## RAN binding protein 3 (RANBP3) in Equus caballus

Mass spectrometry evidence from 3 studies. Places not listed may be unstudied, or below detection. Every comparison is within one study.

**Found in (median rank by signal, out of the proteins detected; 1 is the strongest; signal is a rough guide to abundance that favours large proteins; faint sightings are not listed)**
myofibroblasts  no. 1700 of 3200 (1 study)
superficial digital flexor tendon  no. 2300 of 4600 (1 study)
common digital extensor tendon  no. 2400 of 3800 (1 study)
deep digital flexor tendon  no. 2600 of 3900 (1 study)
left ventricle  no. 2900 of 4500 (1 study)
right atrium  no. 3100 of 4800 (1 study)
right ventricle  no. 3100 of 4600 (1 study)
left atrium  no. 3100 of 4500 (1 study)